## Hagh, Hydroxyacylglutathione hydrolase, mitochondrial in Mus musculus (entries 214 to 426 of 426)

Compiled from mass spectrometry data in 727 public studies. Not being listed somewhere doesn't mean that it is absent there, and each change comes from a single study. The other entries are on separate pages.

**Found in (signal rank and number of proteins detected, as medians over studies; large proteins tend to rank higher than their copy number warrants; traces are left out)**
• blood myeloid cells | #2700 of 6000 (1 study)
• cortical neurons | #2600 of 5500 (7 studies, 1900 to 3400)
• spinal cord macrophages | #3200 of 8400 (1 study)
• naive CD8+ T cells | #2300 of 4300 (1 study)
• bone marrow monocytes | #2300 of 4100 (1 study)
• cortical neurons (Mus musculus with West Nile virus) | #2500 of 4800 (1 study)
• alveolar type 2 cells | #2200 of 3700 (1 study)
• tenocytes | #2900 of 6200 (1 study)
• fibroblasts | #2900 of 6400 (2 studies, 2100 to 3800)
• embryonic stem cells | #2700 of 5500 (18 studies, middle half 2400 to 3100)
• KP-1 cells | #2200 of 3600 (1 study)
• NIH-3T3 cells | #2800 of 5700 (5 studies, 2600 to 3300)
• muscle stem cells | #2900 of 5900 (2 studies, 2600 to 3100)
• CD4+ T cells | #3000 of 6600 (6 studies, 480 to 4700)
• mIMCD-3 cells | #2700 of 5100 (2 studies, 2400 to 3000)
• bone marrow neutrophils | #2400 of 4100 (2 studies, 2300 to 2600)
• MH22a cells | #3000 of 6300 (1 study)
• peritoneal mast cells | #2600 of 4700 (1 study)
• Neuro-2a cells | #3300 of 7200 (2 studies, 3100 to 3400)
• mast cells | #3100 of 6600 (1 study)
• pluripotent stem cells | #3300 of 7000 (1 study)
• liver-recruited macrophages | #2700 of 4600 (1 study)
• CD8+ T cells | #3300 of 7100 (6 studies, 2000 to 4700)
• Th2 cells | #3300 of 7200 (2 studies, 3000 to 3700)
• cardiac outflow tract | #3200 of 6200 (1 study)
• marginal zone B cells | #2800 of 4900 (1 study)
• natural killer cells | #2700 of 4600 (1 study)
• splenic marginal zone B cells | #2800 of 4900 (1 study)
• NCU10K cells | #2400 of 3600 (1 study)
• late 2-cell embryo | #2900 of 5200 (2 studies, 2700 to 3200)
• spinal cord stem cell cultures | #3600 of 7700 (1 study)
• CLU177 cells | #2600 of 4100 (1 study)
• hippocampal graft (Homo sapiens with Mus musculus) | #3600 of 7600 (1 study)
• gastric epithelial cells | #2800 of 4400 (1 study)
• intestinal crypts | #2700 of 4100 (1 study)
• oocytes | #2600 of 3900 (3 studies, 2200 to 2700)
• mini-oocytes | #3300 of 6000 (1 study)
• T cells | #3500 of 6800 (2 studies, 3400 to 3600)
• Pfa1 cells | #2700 of 4100 (1 study)
• skin fibroblasts | #3100 of 5400 (1 study)
• liver endothelial cells | #2700 of 4100 (1 study)
• hematopoietic progenitor cells | #3500 of 6600 (1 study)
• leukemia stem cells | #3400 of 6100 (2 studies, 2200 to 4600)
• MEF cells | #3100 of 5100 (1 study)
• spleen B cells | #3400 of 5900 (2 studies, 3300 to 3500)
• lung fibroblasts | #3700 of 7100 (1 study)
• blood progenitor cells | #4000 of 8300 (1 study)
• cancer-associated fibroblasts | #3300 of 5500 (1 study)
• Hoxb8 progenitor cells | #3100 of 4800 (1 study)
• MII oocytes | #3300 of 5200 (2 studies, 3200 to 3400)
• late 1-cell embryo | #3300 of 5200 (2 studies, 3000 to 3600)
• preCFU-E bone marrow progenitors | #3100 of 4400 (1 study)
• gastruloids | #3300 of 5000 (1 study)
• B cells | #3800 of 6800 (2 studies, 3100 to 4600)
• lymph node T cells | #3900 of 7000 (1 study)
• mammary xenograft tumor (Homo sapiens with Mus musculus) | #4300 of 8100 (1 study)
• ML-1 cells | #4000 of 7000 (1 study)
• activated B cells | #4300 of 7800 (2 studies, 4200 to 4300)
• lung adenocarcinoma cells | #3700 of 5500 (1 study)
• γδT17 cells | #3900 of 6100 (1 study)
• B16 cells | #3800 of 5600 (1 study)
• posterior presomitic mesoderm | #4400 of 7400 (1 study)
• spinal cord neural stem cells | #3800 of 5400 (1 study)
• embryo head | #4500 of 7400 (1 study)
• colon epithelium (Mus musculus with Citrobacter rodentium) | #4300 of 6300 (1 study)
• anterior presomitic mesoderm | #4800 of 7500 (1 study)
• somites | #4900 of 7500 (1 study)

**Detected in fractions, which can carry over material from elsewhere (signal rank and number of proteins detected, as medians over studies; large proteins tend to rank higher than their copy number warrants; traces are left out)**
• cerebellar neurons, axons | #13 of 1100 (1 study)
• cortical neurons, axons | #64 of 1100 (1 study)
• MIN6 cells, culture medium | #73 of 1100 (1 study)
• primary hepatocytes, culture medium | #220 of 2900 (1 study)
• liver, post-nuclear supernatant | #280 of 3800 (1 study)
• liver, cytoplasm | #480 of 6600 (1 study)
• primary hepatocytes, insoluble fraction | #300 of 2200 (1 study)
• liver, nuclear extract | #520 of 6500 (1 study)
• kidney, mitochondria | #260 of 1600 (1 study)
• liver, mitochondria | #290 of 1800 (8 studies, middle half 230 to 370)
• brain, membranes | #240 of 1100 (1 study)
• kidney, nuclear extract | #620 of 7200 (1 study)
• liver, extracellular vesicles | #290 of 1400 (1 study)
• liver, membranes | #480 of 3500 (1 study)
• hippocampus, cytosol | #730 of 7800 (1 study)
• cortical neuron neurites, neurites | #580 of 4500 (1 study)
• cerebral cortex, cytosol | #800 of 8200 (1 study)
• hepatocytes, culture medium | #340 of 1400 (1 study)
• heart left ventricle, soluble fraction | #570 of 3800 (1 study)
• skeletal muscle, cytosol | #410 of 1500 (1 study)
• skeletal muscle, soluble fraction | #630 of 3100 (1 study)
• retina photoreceptor segments, photoreceptor segments | #640 of 3000 (1 study)
• brain, mitochondria | #620 of 2700 (2 studies, 540 to 700)
• striatum, synaptosomes | #1100 of 7800 (1 study)
• brain, extracellular vesicles | #770 of 3700 (1 study)
• cerebral cortex, synaptosomes | #1000 of 6400 (2 studies, 1000 to 1100)
• kidney, extracted fraction | #640 of 2300 (1 study)
• retina outer nuclear layer, outer nuclear layer | #750 of 3200 (1 study)
• cerebellum, synaptic membranes | #750 of 3000 (1 study)
• brown adipocytes, mitochondria | #780 of 3200 (1 study)
• inferior colliculus, synaptosome-enriched P2 fraction | #950 of 4700 (1 study)
• hippocampus, synaptosomes | #980 of 5000 (3 studies, 960 to 1200)
• synaptosomes | #800 of 3000 (1 study)
• frontal cortex, synaptosomes | #770 of 2800 (1 study)
• cortical neuron soma, soma | #1100 of 5800 (1 study)
• heart, mitochondria | #850 of 3000 (1 study)
• mesothelial cells, cytosol | #1100 of 4200 (1 study)
• MH-S cells, extracellular vesicles | #1100 of 4300 (1 study)
• brain, synaptoneurosomes | #1100 of 4300 (1 study)
• heart, membranes | #1200 of 4900 (1 study)
• bone marrow neutrophils, neutrophil extracellular traps (Mus musculus with SFTS virus) | #1100 of 4200 (1 study)
• brain microvessels, microvascular fragments | #1700 of 9100 (1 study)
• bone marrow neutrophils, neutrophil extracellular traps | #1200 of 4600 (1 study)
• gonadal white adipocytes, culture medium | #1600 of 6900 (1 study)
• mesothelial cells, membranes | #1800 of 6000 (1 study)
• cerebral cortex, synaptoneurosomes | #2300 of 8600 (1 study)

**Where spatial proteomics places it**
• cytosol | RAW264.7 cells
• mitochondrion | cortical neurons

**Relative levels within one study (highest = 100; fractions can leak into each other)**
• liver mitochondria 100, kidney mitochondria 55, brown adipose tissue mitochondria 8, heart mitochondria 3
• left ventricle 100, right ventricle 89, right atrium 41, left atrium 41
• liver 100, kidney 72, brain 48
• kidney 100, lung 25, spleen 9, thymus 9
• skeletal muscle 100, muscle-tendon junction 74, tendon 36
• liver 100, kidney 74, brain 40
• kidney 100, skeletal muscle 60, liver 52, brain 50, down to small intestine 11
• dorsal spinal cord 100, sciatic nerve 62, dorsal root ganglion 43, paw skin 39

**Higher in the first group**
• trametinib plus nintedanib (3 days) vs untreated [secreted proteins in concentrated culture supernatant of mouse 9091 pancreatic cancer cells]: 2x (n=3)
• trametinib plus nintedanib (7 days) vs untreated [secreted proteins in concentrated culture supernatant of mouse 9091 pancreatic cancer cells]: 2.8x (n=3)
• high-fat diet vs normal chow diet [aorta arch of adult male Ldlr-/- mice]: 1.9x (n=5)
• 4 weeks vs 1 week of age [brain of C57BL/6J mice]: 3.7x (n=9)
• 12 weeks high-fat diet vs chow diet, in wild type [brown adipose tissue of mice]: 1.4x (n=4)
• Ant2 knockout vs wild type [CD8 T cells from spleen of mice]: 1.6x (n=5)
• insulin glargine vs vehicle, in Atm knockout [cerebellum of adult mice]: 1.6x (n=3)
• Beng50 vs untreated, wild-type cells [cultured mouse cells with wild-type ZNG1]: 1.8x (n=4)
• ZNG1 mutant vs wild type, both with Beng50 [cultured mouse cells with mutant ZNG1 vs cultured mouse cells with wild-type ZNG1]: 2.5x (n=4)
• PD0325901 only (CHIR99021 withdrawn) for 3 days vs 2iL [mouse E14Tg2a embryonic stem cells]: 1.6x (n=3)
• Ssbp1 knockout vs control [ultrapure mitochondria isolated from hearts of 17-week-old mice]: 1.5x (n=5)
• Mterf4 knockout vs control [Percoll-purified mitochondria from hearts of mice]: 1.5x (n=4)
• Twnk knockout vs control [Percoll-purified mitochondria from hearts of mice]: 1.5x (n=3)
• day 4 neutrophils vs day 0 progenitors, control cells [neutrophils differentiated from mouse Hoxb8 cells for 4 days vs mouse Hoxb8 cell-derived progenitors, before differentiation]: 2x (n=3)
• high-fat diet-induced obesity vs chow-fed control [inguinal white adipose tissue of adult male C57BL/6J mice]: 2.1x (n=5)
• differentiated enterocyte-like state (Wnt inhibition with IWP-2) vs crypt-like state (Wnt stimulation with CHIR99021) [mini-gut organoids grown from mouse Lgr5+ intestinal stem cells in Matrigel]: 4.9x (n=3)
• differentiated (Wnt inhibition, IWP-2) vs crypt-like (Wnt stimulation, CHIR99021) [mini-gut organoids grown in Matrigel from mouse Lgr5+ intestinal stem cells]: 4.9x (n=3)
• Foxn1 overexpression vs GFP control, both in normoxia [cultured mouse keratinocytes co-cultured with dermal fibroblasts]: 2.3x
• Foxn1 overexpression vs GFP control, both in hypoxia [cultured mouse keratinocytes co-cultured with dermal fibroblasts]: 2.4x
• 4 weeks vs 1 week of age [kidney of C57BL/6J mice]: 4.7x (n=10)
• postnatal day 30 vs postnatal day 1, wild type [whole lenses of postnatal day 30 C57BL/6J mice vs whole lenses of postnatal day 1 C57BL/6J mice]: 1.3x (n=3)
• 4 weeks vs 1 week of age [liver of C57BL/6J mice]: 2.1x (n=10)
• p62 T352A knock-in vs p62 wild type, both with hepatocyte Atg7 knockout [cytoplasmic fraction of livers from 3-month-old C57BL/6 mice]: 1.6x
• IgE, IL-4 and IL-33 vs untreated [cultured primary mouse mast cells]: 1.8x (n=4)
• osmotic stress (sucrose 450 mosm/L, 24 h) vs control medium, both mock transfected [mouse embryonic fibroblast (MEF) cells]: 1.7x (n=5)
• osmotic stress (sucrose 450 mosm/L, 24 h) vs control medium, both Bpgm knockdown [mouse embryonic fibroblast (MEF) cells]: 1.6x (n=5)
• E15.5 vs E14 [neocortex lysate of CD-1 mice]: 1.7x (n=3)
• cold (5 °C) vs thermoneutral (30 °C), 3 weeks [subcutaneous white adipose tissue of male C57BL/6J mice]: 1.7x (n=5)

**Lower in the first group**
• anti-CD40 + IL-4 (40 h) vs naive [B cells purified from lymph nodes of adult C57BL/6 mice]: 1.7x (n=3)
• anti-IgM + anti-CD40 + IL-4 (40 h) vs naive [B cells purified from lymph nodes of adult C57BL/6 mice]: 1.6x (n=3)
• anti-IgM + IL-4 (40 h) vs naive [B cells purified from lymph nodes of adult C57BL/6 mice]: 1.6x (n=3)
• blastocyst vs full-grown oocyte [blastocysts from C57BL/6J female x PWK/PhJ male mice, cultured in vitro from 8-cell embryos vs full-grown oocytes of C57BL/6J female mice]: 1.7x (n=2)
• 12 days after Trypanosoma brucei brucei infection vs before infection, in haptoglobin-knockout mice [blood plasma of haptoglobin-knockout mice]: 2.9x (n=3)
• leukemia with homozygous mutant IL7R vs control pro/pre-B cells [sorted CD45-intermediate B220-intermediate IgM-negative pro- and pre-B cell precursors from bone marrow of mice]: 1.8x (n=3)
• wild-type C. rodentium-attached cells (6 dpi) vs uninfected [EpCAM+ colonic epithelial cells sorted from distal colon of C57BL/6 mice]: 2.2x (n=3)
• CRM12 C. rodentium-attached cells (6 dpi) vs uninfected [EpCAM+ colonic epithelial cells sorted from distal colon of C57BL/6 mice]: 1.8x (n=3)
• CYLD-deficient vs wild-type, day 4 of reprogramming [mouse embryonic fibroblasts and early iPSC colonies during reprogramming with Yamanaka factors]: 2.6x (n=3)
• day 3 vs day 0 of reprogramming, CYLD-deficient [mouse embryonic fibroblasts and early iPSC colonies during reprogramming with Yamanaka factors]: 5.2x (n=3)
• epiblast-like stem cells (72 h) vs 2iL ground state [mouse E14Tg2a embryonic stem cells]: 2x (n=3)
• 8 weeks high-fat diet vs 8 weeks regular chow [epididymal visceral white adipose tissue of mice]: 3.9x (n=5)
• 4 weeks high-fat diet then 4 weeks chow vs 8 weeks regular chow [epididymal visceral white adipose tissue of mice]: 5.1x (n=5)
• 120 h vs 0 h [mouse embryonic stem cell-derived gastruloids]: 1.9x (n=3)
• 72 h vs 0 h [mouse embryonic stem cell-derived gastruloids]: 2.3x (n=3)
• 96 h vs 0 h [mouse embryonic stem cell-derived gastruloids]: 1.9x (n=3)
• wild-type Citrobacter rodentium infection vs uninfected [intestinal epithelial cells isolated from the colon of mice]: 2.1x (n=2)
• unilateral ureteral obstruction vs sham operation [kidney of adult mice]: 4.6x (n=5)
• AML1-ETO-driven vs MLL-AF9-driven leukemia [leukemia stem cell-enriched GFP+Kit+ bone marrow cells from mice transplanted with LSK cells transduced with an oncogene]: 1.6x (n=4)
• DEN-induced tumor vs saline-treated liver [mitochondria isolated from liver of adult C3H/HeJ mice]: 2.1x (n=8)
• DEN-induced tumor vs nontumor tissue of DEN-treated mice [mitochondria isolated from liver of adult C3H/HeJ mice]: 1.8x (n=9)
• Apc/Smad4 intestinal cancer cachexia vs wild-type littermates, females [liver of C57BL/6N-background mice]: 1.4x (n=2)
• Apc/Smad4 intestinal cancer cachexia vs wild-type littermates, males [liver of C57BL/6N-background mice]: 1.4x (n=2)
• SEKI melanoma xenograft cachexia vs tumour-free controls, females [liver of BALB/c nude mice]: 1.6x (n=2)
• SEKI melanoma xenograft cachexia vs tumour-free controls, males [liver of BALB/c nude mice]: 1.6x (n=2)
• CCl4 vs olive oil control [liver of male C57BL/6 mice]: 1.4x (n=3)
• MYC-driven hepatocellular carcinoma (MYC on) vs normal liver (MYC off) [liver of LAP-tTA/tetO-MYC mice]: 11x (n=9)
• hepatocyte Tsc1 knockout with RagA GTP vs wild type [livers of adult female mice after 24 h fasting]: 1.4x (n=4)
• advanced NASH (fibrotic) vs normal [liver of mice]: 1.6x (n=8)
• Suox knockout vs wild type [liver of mice]: 1.6x (n=5)
• liver-specific Lonp1 knockout vs wild type [liver of mice]: 1.5x (n=3)
• hepatocyte-specific Atg7 knockout vs control [cytoplasmic fraction of livers from 3-month-old C57BL/6 mice]: 1.7x
• C26 tumour-bearing cachexia vs PBS control, both vehicle-treated [liver of adult male CD2F1 mice]: 1.6x (n=4)
• smooth muscle-specific LRP1 knockout vs wild type [superior mesenteric artery of 14-week-old mice]: 2.3x (n=4)
• human aromatase overexpression (AROM+) vs wild type [testis of 11-month-old male mice]: 2.3x (n=3)
• Mov10l1 conditional knockout vs littermate control [testes of adult mice]: 1.9x (n=5)
• NHWD870 (4 mg/kg, 3 weeks) vs untreated [testis of six-week-old male C57 mice]: 1.5x (n=3)

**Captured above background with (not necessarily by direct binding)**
• doxycycline-induced V2 complementation vs no doxycycline [BiCAP GFP-trap pull-downs of FAM134B1-Venus fragment complexes from C2C12 myotubes]: 4.1x (n=4)
• FAM134B1/FAM134B2 complex pull-down vs uninduced control [BiCAP GFP-trap pull-downs of FAM134B1-Venus fragment complexes from C2C12 myotubes]: 2.3x (n=4)
• AP-2 alpha immunoprecipitation vs control IgG immunoprecipitation [anti-AP-2 alpha and control IgG immunoprecipitates from cerebellum of 8-week-old wild-type mice]: quantified only in AP-2 alpha IP (n=4)
• cilia-targeted BioID2 vs BioID2 alone, both wild type [streptavidin pull-downs from biotin-labelled mouse IMCD3 cells]: 3x (n=6, technical repeats)
• cilia-targeted BioID2 vs BioID2 alone, in Dlg1 knockout cells [streptavidin pull-downs from mouse IMCD3 cells expressing BioID2 fusion constructs]: 2.2x (n=6, technical repeats)
• GFP-N-WASP pull-down vs GFP alone, both stimulated with LPA for 15 min [GFP-Trap pull-downs from N-WASP CRISPR knockout mouse KPC pancreatic cancer cells stably expressing GFP or GFP-N-WASP]: 2.2x (n=3)

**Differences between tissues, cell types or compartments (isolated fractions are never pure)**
• isolated brain endothelial cells vs full brain tissue [Mus musculus]: 3.3x lower (n=4)
• dorsal spinal cord vs dorsal root ganglia [Mus musculus]: 2.4x higher (n=6)
• kidney vs brain [Mus musculus]: 1.5x higher (n=2)
• kidney vs brain [Mus musculus]: 1.8x higher (n=2)
• kidney vs liver, ZT10 [Mus musculus nuclear extract]: 2.4x lower (n=3)
• left atrium vs left ventricle [heart tissue of mice]: 2.4x lower (n=3)
• Lgr5-high cells vs Lgr5-low cells [Mus musculus]: 1.9x lower (n=12)
• liver vs heart [Mus musculus mitochondria]: 31x higher (n=5)
• liver vs kidney [Mus musculus]: 1.3x lower (n=4)
• liver vs brain [Mus musculus]: 2.1x higher (n=2)
• pericentric heterochromatin vs whole nuclei, liver [Mus musculus liver]: quantified only in liver nuclei (n=3)
• liver vs brain [Mus musculus]: 2.5x higher (n=2)
• lung vs kidney [Mus musculus]: 4.1x lower (n=3)
• lung vs liver, ZT7 [Mus musculus nuclear extract]: 6.1x lower (n=3)
• lung vs liver, ZT10 [Mus musculus nuclear extract]: 19x lower (n=3)
• podocytes vs endothelial cells [Mus musculus]: 1.8x higher (n=5)
• right atrium vs right ventricle [heart tissue of mice]: 2.2x lower (n=3)
• tendon vs central muscle [soleus muscle of mice, dissected into parts]: 2.8x lower (n=4)
• tendon vs muscle-tendon junction [soleus muscle of mice, dissected into parts]: 2.1x lower (n=4)